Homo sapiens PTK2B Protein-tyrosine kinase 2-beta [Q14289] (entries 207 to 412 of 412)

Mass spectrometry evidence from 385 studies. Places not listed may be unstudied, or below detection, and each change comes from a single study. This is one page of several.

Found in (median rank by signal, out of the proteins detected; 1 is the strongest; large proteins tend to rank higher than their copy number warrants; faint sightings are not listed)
colorectal tumor: #3900 of 8000 (2 studies, 3600 to 4100)
CD4+ CAR-T cells: #3100 of 5100 (1 study)
HEL cells: #3200 of 5500 (1 study)
SCaBER cells: #3200 of 5400 (1 study)
colon goblet cells: #3600 of 6800 (1 study)
skin fibroblasts: #2800 of 4100 (1 study)
synovial membrane: #3600 of 7000 (1 study)
SUM159PT cells: #3600 of 6800 (2 studies, 3100 to 4100)
liver: #3400 of 6000 (4 studies, 2600 to 4000)
MAST109 cells: #4100 of 8700 (1 study)
renal proximal tubular epithelial cells (Homo sapiens with BK polyomavirus): #3800 of 7500 (1 study)
AMO-1 cells: #3200 of 5300 (1 study)
A549 cells: #3800 of 7500 (8 studies, middle half 3500 to 4400)
acute myeloid leukemia cells: #2900 of 4300 (1 study)
HEK293T cells: #3800 of 7200 (2 studies, 2600 to 5000)
high-grade glioma: #3100 of 4600 (1 study)
Jurkat cells: #4000 of 7500 (7 studies, 1400 to 5400)
bronchial epithelial cells (Homo sapiens with Severe acute respiratory syndrome-related coronavirus): #3400 of 5400 (1 study)
HEL92.1.7 cells: #3500 of 5800 (1 study)
Mast97 cells: #4300 of 8700 (1 study)
lymphoma cell lines: #4500 of 9100 (1 study)
H460 cells: #3800 of 6500 (1 study)
Caco-2 cells: #3400 of 5200 (1 study)
A-498 cells: #4100 of 7400 (1 study)
HPNE cells: #3400 of 4900 (1 study)
transplanted colon organoids: #4000 of 6700 (1 study)
colorectal adenoma: #3800 of 6300 (2 studies, 3600 to 4100)
esophagus: #3700 of 5900 (2 studies, 3200 to 4200)
metastatic pancreatic ductal adenocarcinoma tumor: #4000 of 7000 (1 study)
A549-hACE2 cells: #4000 of 6700 (1 study)
prostate cancer cells: #4500 of 8400 (2 studies, 3700 to 5200)
jejunal mucosa: #3900 of 6400 (1 study)
skin: #3600 of 5200 (1 study)
NB1 cells: #4500 of 8300 (2 studies, 4200 to 4800)
cortical organoids: #3900 of 6100 (1 study)
A549-hACE2 cells (Homo sapiens with Severe acute respiratory syndrome coronavirus 2): #4100 of 6700 (1 study)
hepatocytes: #3700 of 5200 (1 study)
BE(2)-C cells: #4400 of 7400 (1 study)
PSN1 cells: #4900 of 8900 (1 study)
SH-SY5Y cells: #4800 of 8100 (2 studies, 4700 to 4800)
fibroblasts (Homo sapiens with Human betaherpesvirus 5): #4400 of 6900 (1 study)
GSC456 glioblastoma stem cells: #4400 of 7000 (1 study)
pancreatic neuroendocrine neoplasm: #4400 of 7000 (1 study)
colon organoids: #4600 of 7400 (1 study)
skin organoid epidermis: #4500 of 7100 (1 study)
kidney tubulointerstitium: #4500 of 6800 (1 study)
cerebral organoids: #4800 of 7800 (1 study)
tumor: #4400 of 6200 (1 study)
embryoid bodies: #5300 of 8900 (1 study)
hepatic stellate cells: #4500 of 6400 (1 study)
HFFF-TERT fibroblasts (Homo sapiens with human cytomegalovirus): #4800 of 7300 (1 study)
liver metastasis: #4800 of 7000 (1 study)
MDA-MB-468 cells: #6000 of 11000 (1 study)
HMC3 cells: #5200 of 8200 (1 study)
HEK293 cells: #6200 of 11000 (1 study)
LS180 cells: #6400 of 11000 (1 study)
ovarian tumor: #5900 of 8900 (1 study)
foreskin fibroblasts: #6000 of 8800 (1 study)
iPSC-derived cardiomyocytes: #6700 of 11000 (1 study)
Huh7 cells: #6700 of 11000 (1 study)
Merkel cell carcinoma xenograft tumor (Homo sapiens with Mus musculus): #6700 of 11000 (1 study)
SK-MEL-28 cells: #6700 of 11000 (1 study)

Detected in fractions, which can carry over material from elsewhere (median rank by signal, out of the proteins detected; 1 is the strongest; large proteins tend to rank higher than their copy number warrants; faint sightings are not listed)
angular gyrus, sarkosyl-insoluble fraction: #180 of 7500 (1 study)
brain, sarkosyl-insoluble fraction: #160 of 2500 (1 study)
BEL-1 cells, cell surface: #220 of 2300 (1 study)
plasma cells, cell surface: #380 of 3500 (1 study)
cerebral cortex, synaptoneurosomes: #490 of 5400 (1 study)
cerebral cortex, insoluble fraction: #240 of 1200 (1 study)
frontal cortex, sarkosyl-insoluble fraction: #460 of 2100 (1 study)
brain white matter, myelin: #680 of 4600 (1 study)
MM.1S cells, cell surface: #570 of 2900 (1 study)
BLaER1 cells, chromatin: #860 of 4800 (1 study)
cerebral cortex, sarkosyl-insoluble fraction: #540 of 1800 (1 study)
KOPN-8 cells, cell surface: #590 of 2100 (1 study)
TOM-1 cells, cell surface: #620 of 2300 (1 study)
angular gyrus, Sarkosyl-soluble fraction: #830 of 4000 (1 study)
EBV B lymphoblastoid cells, cell surface: #700 of 2700 (1 study)
SW480 cells, culture medium: #1500 of 5100 (1 study)

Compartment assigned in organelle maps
cytosol: SGBS preadipocytes, THP-1 cells
cytosol, including cytoskeleton: MCF7 cells

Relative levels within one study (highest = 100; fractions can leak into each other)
haematopoietic and lymphoid cancer cell lines 100, upper aerodigestive tract cancer cell lines 29, urinary tract cancer cells 28, pancreas cancer cell lines 28, down to autonomic ganglia cancer cell lines 8
HCC1187 cells 100, HCC1937 cells 57, BT-549 cells 35, HCC1954 cells 30, down to MCF7 cells 18
BEL-1 cells cell surface 100, TOM-1 cells cell surface 34, KOPN-8 cells cell surface 32, EBV B lymphoblastoid cells cell surface 31, down to BV-173 cells cell surface 7
OCI-AML3 cells 100, OCI-AML5 cells 89, OCI-AML2 cells 86, RS4;11 cells 75, down to HEL92.1.7 cells 6
SUP-B15 cells 100, NALM-16 cells 93, HAL-01 cells 75, SEM cells 74, down to BE-13 cells 30
A431 cells 100, K562 cells 47, Jurkat cells 33, NCI-H1975 cells 15
AsPC-1 cells 100, HPAC cells 78, SW1990 cells 42, Panc 10.05 cells 14, down to MIA PaCa-2 cells 1
NOMO-1 cells 100, K562 cells 79, MOLM-16 cells 13

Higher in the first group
human 22Rv1 prostate cancer cells vs human RWPE-1 benign prostate epithelial cells | 22Rv1 prostate cancer cells vs benign RWPE-1 cells, both in MEM | 3.6× (n=3)
human A549 lung adenocarcinoma cells | dexamethasone (1 µM, 48 h) vs untreated | 4.6× (n=4)
human A549 lung epithelial cells carrying an ISG15-promoter Renilla reporter (AIR cells) | IFN-beta deltaS13 10x vs mock | 1.7× (n=3)
human ASC/TERT1 adipose-derived mesenchymal stem cells carrying a control shRNA vector | osteogenic induction for 14 days vs growth medium (day 0), control shRNA cells | 11× (n=3)
primary normal human bronchial epithelial cells (NHBE) grown in culture | SARS-CoV-2 infection vs mock, both vehicle-treated | 2.3× (n=6)
human Calu-3 lung adenocarcinoma cells | ancestral SARS-CoV-2 (7 days) vs UV-inactivated ancestral virus | 1.3× (n=3)
human Calu-3 lung adenocarcinoma cells | ancestral SARS-CoV-2 (7 days) vs not infected | 1.3× (n=3)
differentiated epithelial cells of human colon organoids grown in vitro vs stem cells of human colon organoids grown in vitro | differentiated cells vs stem cells | 2.4× (n=3)
10-week cortical organoids differentiated from human induced pluripotent stem cells vs human induced pluripotent stem cells (UCLiOO017-A-1 line) | cortical organoids (IDMA medium) vs undifferentiated iPSCs | quantified only in IDMA organoid (n=3)
embryoid bodies differentiated from human H9 embryonic stem cells vs human H9 embryonic stem cells | embryoid body differentiation vs undifferentiated stem cells | 2.1× (n=3)
embryoid bodies differentiated from human HS980 embryonic stem cells vs human HS980 embryonic stem cells | embryoid body differentiation vs undifferentiated stem cells | 2.8× (n=3)
patient-derived GNS166 glioma stem cells cultured as adherent neural stem cell cultures | 5 µM FRB44 vs untreated | quantified only in FRB44 (n=4)
patient-derived GNS166 glioma stem cells cultured as adherent neural stem cell cultures | 5 µM FRB56 vs untreated | quantified only in FRB56 (n=4)
human GSC456 glioblastoma stem cells | YRDC knockdown vs control knockdown, both in high threonine medium | 1.5× (n=4)
human HEK cells with inducible His-tagged SPG7 | doxycycline-induced SPG7 E409Q vs uninduced (DMSO) | 3.2× (n=5)
CD34-positive hematopoietic stem cells from mobilized peripheral blood of healthy donors, expanded in vitro | 14 days on 3D PDMS scaffolds vs day 0 | 1.7× (n=4)
human imBMEP-A immortalized bone marrow erythroid progenitor cells | day 7 vs day 0 of differentiation | 2× (n=8)
induced hepatocytes differentiated from human iPSCs in culture vs human induced pluripotent stem cells | induced hepatocytes vs iPSCs, both control | quantified only in iHep control (n=5)
human iPSC-derived cardiomyocytes | day 60 vs day 5 of maturation, cTnC D65A mutant | quantified only in D65A day 60 flat (n=3)
human induced pluripotent stem cells differentiated into keratinocytes in culture | day 17 of differentiation vs day 0 | quantified only in Day 17 (n=5)
human Ff-I01 iPSCs differentiated into hepatocyte-like cells in 2D culture | day 9 of differentiation vs day 0 iPSCs | 2.4× (n=3)
human Ff-I01 iPSCs differentiated into hepatocyte-like cells in 2D culture | day 11 of differentiation vs day 0 iPSCs | 3.6× (n=3)
human Ff-I01 iPSCs differentiated into hepatocyte-like cells in 2D culture | day 13 of differentiation vs day 0 iPSCs | 11× (n=3)
human Ff-I01 iPSCs differentiated into hepatocyte-like cells in 2D culture | day 17 of differentiation vs day 0 iPSCs | 81× (n=2)
human Ff-I01 iPSCs differentiated into hepatocyte-like cells in 2D culture | day 21 of differentiation vs day 0 iPSCs | 24× (n=3)
human jejunal enteroids derived from adult stem cells | basal-out suspension culture vs Matrigel culture, both in differentiation medium for 6 days | 4.5× (n=4)
human jejunal enteroids derived from adult stem cells | apical-out suspension culture vs Matrigel culture, both in differentiation medium for 6 days | 4.5× (n=4)
human K562 cells with SNORD127 gene inactivated | PMA vs untreated, in SNORD127-inactivated cells | 1.8× (n=3)
human K562 cells with SNORD98 gene inactivated | PMA vs untreated, in SNORD98-inactivated cells | 1.9× (n=4)
human K562 cells with SNORD91A gene inactivated | PMA vs untreated, in SNORD91A-inactivated cells | 1.8× (n=4)
human LNCaP prostate cancer cells vs human RWPE-1 benign prostate epithelial cells | LNCaP prostate cancer cells vs benign RWPE-1 cells, both in MEM | 1.7× (n=3)
human MDA-MB-231 triple-negative breast cancer cells | radioresistant vs parental (radiosensitive) | 1.7× (n=3)
human mesenchymal stem cells during induced adipogenic differentiation | day 2 vs day 0 of adipogenic induction, no inhibitor | 7× (n=3)
human MM1.S multiple myeloma cells | dexamethasone vs solvent control | 1.6× (n=4)
monocyte-derived myeloid cells from healthy human blood donors | CAF-induced MDSC vs immature dendritic cells | 1.7× (n=3)
human pancreatic ductal adenocarcinoma cells | sotorasib plus JWJ-01-306 vs sotorasib alone (5 days) | 1.6× (n=3)
pancreatic cells differentiated in vitro from human embryonic stem cell line HUES8 | day 59 duct-like organoids vs day 13 pancreatic progenitors | 1.7× (n=3)
human PC3 cells | compound T (48 h) vs DMSO | 1.8× (n=3)
sonicate fluid from arthroplasty components removed at revision surgery from people | periprosthetic joint infection vs non-infectious arthroplasty failure | 9.9× (n=24)
human SW1222 colorectal cancer cells | acidic pH 6.4 vs pH 7.4, both in hypoxia | 1.8× (n=3)
human naive pluripotent stem cells differentiated in 2D culture toward trophectoderm | 2% DMSO vs N2B27 medium without DMSO | 1.9×

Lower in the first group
primary B cells isolated from human peripheral blood and cultured | EBV infection (2 days) vs uninfected | 1.4× (n=3)
primary B cells isolated from human peripheral blood and cultured | EBV infection (4 days) vs uninfected | 1.5× (n=3)
primary B cells isolated from human peripheral blood and cultured | EBV infection (7 days) vs uninfected | 1.4× (n=3)
sorted CD14++CD16- classical blood monocytes of adults | ARDS vs healthy control | 2× (n=4)
washed human blood platelets incubated in platelet-rich plasma | TL12-186 (3 µM, 20 h) vs DMSO | 4.6× (n=3)
brain tissue from human donors | c9+FTLD-TDP vs healthy control | 3.2× (n=10)
primary chronic lymphocytic leukemia B cells from peripheral blood of patients, cultured ex vivo | 96 h after BCR stimulation vs before stimulation | 2× (n=6)
synaptosomes from postmortem human frontal cortex | C9ORF72 frontotemporal dementia vs control | 1.5× (n=10)
human HCC827 lung adenocarcinoma cells | gefitinib-resistant HCC827/GR vs parental HCC827 | 2× (n=3)
H9 human embryonic stem cells differentiating into induced neurons by NGN2 induction | day 1 vs day 0 of neuronal differentiation | 1.4× (n=2)
H9 human embryonic stem cells differentiating into induced neurons by NGN2 induction | day 2 vs day 0 of neuronal differentiation | 1.4× (n=2)
H9 human embryonic stem cells differentiating into induced neurons by NGN2 induction | day 4 vs day 0 of neuronal differentiation | 1.4× (n=2)
H9 human embryonic stem cells differentiating into induced neurons by NGN2 induction | day 6 vs day 0 of neuronal differentiation | 1.4× (n=2)
liver tissue from patients with hepatocellular carcinoma | hepatocellular carcinoma tumor vs adjacent non-tumor tissue | 2× (n=124)
monocyte-derived myeloid cells from healthy human blood donors vs monocytes from healthy human blood donors | M2 macrophages vs monocytes | 2.7× (n=3)
human MEG-01 megakaryoblastic cells | wild-type FLI1 overexpression vs empty vector | 1.5× (n=4)
human MM.1S multiple myeloma cells | E14 (1 µM, 18 h) vs DMSO | 1.6× (n=4)
extracellular vesicles secreted by human MOLM-14 acute myeloid leukemia cells | 100 nM crenolanib vs DMSO control | 1.4× (n=3)
extracellular vesicles secreted by human MOLM-14 acute myeloid leukemia cells | 10 nM crenolanib plus 50 nM HPI-1 vs DMSO control | 1.4× (n=3)
human PaTu-8902 pancreatic cancer cells | 5 uM brequinar (24 h) vs DMSO | 1.6× (n=3)
human PaTu-8902 pancreatic cancer cells | 500 nM brequinar (7 days) vs DMSO | 1.7× (n=3)
human PaTu-8902 pancreatic cancer cells | 5 uM brequinar (7 days) vs DMSO | 1.7× (n=3)
human induced pluripotent stem cell-derived retinal pigment epithelium monolayers | 12 h after enzymatic dissociation vs undissociated monolayer | 2.1× (n=3)
human induced pluripotent stem cell-derived retinal pigment epithelium monolayers | 48 h after enzymatic dissociation vs undissociated monolayer | 2.9× (n=3)
in vitro differentiated human SGBS adipocytes | 10 µM TBBPA vs DMSO (8 days) | 2.7× (n=4)
in vitro differentiated human SGBS adipocytes | 10 µM TCBPA vs DMSO (8 days) | 2.4× (n=4)
sputum of adults and adolescents | primary ciliary dyskinesia vs cystic fibrosis before therapy | 2.1× (n=29)
sputum of people with cystic fibrosis | ELX/TEZ/IVA treatment vs baseline before treatment | 2.8× (n=23)
laser-microdissected grey matter of temporal cortex from human post-mortem brain | semantic dementia vs non-demented controls | 2.4× (n=22)
human THP-1 monocytic cells | LPS (100 ng/ml, 24 h) vs untreated | 1.8× (n=3)
PMA-differentiated human THP-1 macrophages | MVA infection (12 h) vs mock-infected (12 h) | 1.3× (n=2)
PMA-differentiated human THP-1 macrophages | MVA infection with cytosine arabinoside (12 h) vs mock-infected (12 h) | 1.3× (n=2)
human UM-Chor1 chordoma cells expressing Cas9 | TBXT-inhibiting DARPin D4 vs control DARPin E3_5, both with non-targeting sgRNA | 2.8× (n=3)
human UM-Chor1 chordoma cells expressing Cas9 | TBXT-inhibiting DARPin D4 vs control DARPin E3_5, both with IGFBP3 knockout | 2.5× (n=3)

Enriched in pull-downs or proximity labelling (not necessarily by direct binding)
probe-labelled proteins enriched by NeutrAvidin pull-down from human Jurkat cells | probe XO44 (2 µM, 1 h) vs DMSO | 3.1× (n=3)
anti-HA pull-downs from human MCF-10A cells | HA-PEAK3 pull-down vs empty vector pull-down, no EGF | quantified only in PEAK3 no EGF (n=3)
anti-HA pull-downs from human MCF-10A cells | HA-PEAK3 pull-down vs empty vector pull-down, both with EGF for 5 min | quantified only in PEAK3 EGF (n=3)
streptavidin pull-downs from human MV4-11 cells | XO44 probe vs DMSO without probe | 18× (n=2)
XO44 probe pull-downs from human MV4-11 cells | XO44 probe vs no probe | 3× (n=2)
XO44 probe pull-downs from human MV4-11 cells | 1 µM XO44 probe vs no probe (DMSO only) | 33× (n=2)
streptavidin pull-downs from human NB4 promyelocytic leukemia cells differentiated with ATRA for 7 days | BirA-KINDLIN3 vs wild type, both with biotin | 9.2× (n=3)

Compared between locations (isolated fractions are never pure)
Homo sapiens CD4+ T cells | nucleus vs cytosol, resting cells | 4.7× lower (n=3)
Homo sapiens CD4+ T cells | membrane/organelle fraction vs cytosol, resting cells | 3.3× lower (n=3)
extracellular vesicles from conditioned medium of human Jurkat cells | 100,000 g pellet vs 10,000 g pellet | 2.5× higher (n=3)
Homo sapiens | low-density vs normal-density neutrophils, both from G-CSF-treated donors | 1.6× lower (n=6)

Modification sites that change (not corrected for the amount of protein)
S375 phosphorylation (Q14289): washed blood platelets from healthy adult volunteers | CRP-XL (10 µg/ml, 5 min) vs resting | 1.3× higher (n=5)
S375 phosphorylation (Q14289): human primary CD8+ T cells | prostaglandin E2 vs untreated | 1.7× lower (n=5)
S375 phosphorylation (Q14289): FACS-sorted erythroid cells from in vitro differentiation of human CD34+ hematopoietic stem and progenitor cells | orthochromatic stage vs polychromatophilic stage | 4.1× higher (n=4)
S375 phosphorylation (Q14289): human RPE1 epithelial cells | DYRK1B-SFB overexpression (doxycycline, 36 h) vs DYRK1B control line | 1.5× higher (n=2)
S375 phosphorylation (Q14289): human RPE-1 retinal pigment epithelial cells | DYRK1A(WT)-SFB overexpression vs parental | 2.1× higher (n=4)
S375 phosphorylation (Q14289): human RPE-1 retinal pigment epithelial cells | kinase-dead DYRK1A(K188R)-SFB vs wild-type DYRK1A-SFB overexpression | 1.9× lower (n=4)
S375 phosphorylation (Q14289): differentiated human SGBS adipocytes at day 12 vs human SGBS preadipocytes | differentiated adipocytes (solvent) vs preadipocytes | 7.9× higher (n=4)
S375 phosphorylation (Q14289): human skin-derived mast cells cultured from skin | SCF (8 min) vs untreated | 1.7× higher (n=3)
S375 phosphorylation (Q14289): human skin-derived mast cells cultured from skin | SCF (30 min) vs untreated | 1.7× higher (n=3)
S375 phosphorylation (Q14289): human skin-derived mast cells cultured from foreskin tissue | SCF (8 min) vs untreated | 1.7× higher (n=3)
S375 phosphorylation (Q14289): human skin-derived mast cells cultured from foreskin tissue | SCF (30 min) vs untreated | 1.7× higher (n=3)
S375 phosphorylation (Q14289): human SW837 colorectal cancer cells | MRTX1257 (72 h) vs DMSO | 1.4× higher (n=4)
S593 phosphorylation (Q14289): human SU-DHL-4 cells | additional 10% serum (10 min) vs untreated | 21× lower (n=4)
S746 and/or T765 phosphorylation (Q14289): differentiated human SGBS adipocytes at day 12 | 2 µM rosiglitazone vs solvent control | 5.8× lower (n=4)
S747 and/or S758 phosphorylation (Q14289): differentiated human SGBS adipocytes at day 12 | 2 µM rosiglitazone vs solvent control | 5.8× lower (n=4)
S778 phosphorylation (Q14289): differentiated human SGBS adipocytes at day 12 | 2 µM rosiglitazone vs solvent control | 2.6× lower (n=4)
S778 phosphorylation (Q14289): differentiated human SGBS adipocytes at day 12 vs human SGBS preadipocytes | differentiated adipocytes (solvent) vs preadipocytes | quantified only in solvent (n=4)
S839 phosphorylation (Q14289): human BL-2 Burkitt lymphoma cells | 30 min anti-IgM stimulation vs unstimulated, both with DMSO solvent | 2× higher (n=2)
T842 phosphorylation (Q14289): human 5637 bladder cancer cells | hypoxia and glucose deprivation vs normoxia and glucose-replete | 1.6× higher (n=3)
T842 phosphorylation (Q14289): human BL-2 Burkitt lymphoma cells | 30 min anti-IgM stimulation vs unstimulated, both with DMSO solvent | 2.1× higher (n=2)
T842 phosphorylation (Q14289): FACS-sorted erythroid cells from in vitro differentiation of human CD34+ hematopoietic stem and progenitor cells | orthochromatic stage vs polychromatophilic stage | 6.2× higher (n=4)
T842 phosphorylation (Q14289): human skin-derived mast cells cultured from skin | SCF (8 min) vs untreated | quantified only in SCF 8 min (n=3)
T842 phosphorylation (Q14289): human skin-derived mast cells cultured from skin | SCF (30 min) vs untreated | quantified only in SCF 30 min (n=3)
T842 phosphorylation (Q14289): human skin-derived mast cells cultured from foreskin tissue | SCF (8 min) vs untreated | quantified only in SCF 8 min (n=3)
T842 phosphorylation (Q14289): human skin-derived mast cells cultured from foreskin tissue | SCF (30 min) vs untreated | quantified only in SCF 30 min (n=3)
Y579 tyrosine phosphorylation (Q14289): human DOHH2 B-cell lymphoma cells | CSK inhibitor (120 min) vs DMSO | 2.8× lower (n=3)
Y579 tyrosine phosphorylation (Q14289): human TMD8 B-cell lymphoma cells expressing analog-sensitive CSK-T266G | 3-IB-PP1 (15 min) vs DMSO | 1.6× lower (n=2)
Y579 tyrosine phosphorylation (Q14289): human TMD8 B-cell lymphoma cells expressing analog-sensitive CSK-T266G | 3-IB-PP1 (120 min) vs DMSO | 3.3× lower (n=2)
Y580 tyrosine phosphorylation (Q14289): human DOHH2 B-cell lymphoma cells | CSK inhibitor (120 min) vs DMSO | 1.9× lower (n=3)
Y580 phosphorylation (Q14289): human OVCAR-8 ovarian cancer cells | brigatinib (2.5 µM, 24 h) vs untreated | 3.3× higher (n=3)
Y580 tyrosine phosphorylation (Q14289): human TMD8 B-cell lymphoma cells expressing analog-sensitive CSK-T266G | 3-IB-PP1 (120 min) vs DMSO | 1.9× lower (n=2)
Y849 phosphorylation (Q14289): human HaCaT cells | 10% serum (10 min) vs untreated | 3.5× higher (n=4)